Schizosaccharomyces pombe SPAC1399.04c Uracil phosphoribosyltransferase 2

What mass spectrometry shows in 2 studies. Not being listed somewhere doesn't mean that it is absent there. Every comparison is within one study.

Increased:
- phosphate-free medium for 4 h vs before starvation [Schizosaccharomyces pombe whole-cell lysates]: 6.1×
- phosphate-free medium for 8 h vs before starvation [Schizosaccharomyces pombe whole-cell lysates]: 4.3×
- phosphate-free medium for 12 h vs before starvation [Schizosaccharomyces pombe whole-cell lysates]: 4×
- phosphate-free medium for 24 h vs before starvation [Schizosaccharomyces pombe whole-cell lysates]: 3.3×
- phosphate starvation for 12 h vs phosphate-replete medium [culture medium of Schizosaccharomyces pombe cells grown in defined synthetic medium for 12 h]: 9.3× (n=3)